## CTHT_0005340 (40S ribosomal protein S6) in Chaetomium thermophilum

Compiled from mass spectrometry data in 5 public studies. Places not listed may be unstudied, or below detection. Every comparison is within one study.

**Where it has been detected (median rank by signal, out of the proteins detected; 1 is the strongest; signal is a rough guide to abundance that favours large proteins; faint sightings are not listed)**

  cultured cells [#42 of 5000 (1 study)]
  mycelium [#810 of 3700 (1 study)]

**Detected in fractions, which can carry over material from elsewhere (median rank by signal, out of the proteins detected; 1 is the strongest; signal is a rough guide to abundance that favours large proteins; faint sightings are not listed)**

  cultured cells, high-molecular-weight SEC fractions [#14 of 3000 (1 study)]

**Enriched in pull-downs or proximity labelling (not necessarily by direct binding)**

  IgG-Sepharose TAP pull-outs from mycelium of Chaetomium thermophilum | Naa15 pull-down vs untagged wild-type control | 6.1× (n=3)
  anti-FLAG pull-downs from Chaetomium thermophilum membranes | SND3-TwinStrep/CCDC47-FLAG pull-down vs wild-type control pull-down | 2.1× (n=4)
  ribosome-pellet fraction of anti-FLAG pull-downs from Chaetomium thermophilum membranes | SND3-TwinStrep/CCDC47-FLAG pull-down vs wild-type control pull-down, both in the ribosome-pellet fraction | 2.3× (n=4)